Title: crr (PTS system glucose-specific EIIA component), Staphylococcus aureus

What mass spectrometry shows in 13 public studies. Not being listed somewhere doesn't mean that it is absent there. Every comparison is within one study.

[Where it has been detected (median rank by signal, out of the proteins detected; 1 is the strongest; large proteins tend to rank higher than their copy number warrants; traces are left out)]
• cultured cells: no. 240 of 1200 (13 studies, middle half 190 to 280)

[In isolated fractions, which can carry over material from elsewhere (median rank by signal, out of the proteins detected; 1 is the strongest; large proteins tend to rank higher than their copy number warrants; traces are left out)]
• cultured cells, culture medium: no. 250 of 1400 (1 study)

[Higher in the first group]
• pooled human serum (2 h) vs RPMI 1640 medium (2 h) [Staphylococcus aureus strain BPH2760 cultured cells]: 1.7-fold (n=6)
• pooled human serum (2 h) vs RPMI 1640 medium (2 h) [Staphylococcus aureus strain BPH2819 cultured cells]: 2.3-fold (n=6)
• 6 µM L15 (5 h) vs DMSO [Staphylococcus aureus USA300 Lac (JE2) cells]: 1.7-fold (n=4)
• 16 h vs 3 h of growth [cells of Staphylococcus aureus USA300 LAC grown in TSB]: 1.7-fold (n=4)

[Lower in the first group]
• growth in milk vs growth on BHI [Staphylococcus aureus JE2 (MRSA) cultures grown on agar]: 5.1-fold (n=5)
• growth in milk vs growth on bovine serum [Staphylococcus aureus JE2 (MRSA) cultures grown on agar]: 4.2-fold (n=5)